Title: Ig-like domain-containing protein (A0ABI7Y1N6), Felis catus

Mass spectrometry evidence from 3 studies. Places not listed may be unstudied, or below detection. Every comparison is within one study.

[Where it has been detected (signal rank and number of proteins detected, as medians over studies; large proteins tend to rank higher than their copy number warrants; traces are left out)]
blood | rank 26 of 55 (1 study)
blood serum | rank 92 of 140 (1 study)
renal medulla | rank 500 of 2400 (1 study)
renal cortex | rank 780 of 2600 (1 study)